## Sus scrofa A0A480YZG3 (Dynamin-1-like protein)

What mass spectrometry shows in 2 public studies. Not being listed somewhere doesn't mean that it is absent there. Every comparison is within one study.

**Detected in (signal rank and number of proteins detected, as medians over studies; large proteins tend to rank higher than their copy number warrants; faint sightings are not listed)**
heart: rank 290 of 1400 (1 study)
vocal fold: rank 670 of 1600 (1 study)
small intestine submucosa: rank 750 of 1300 (1 study)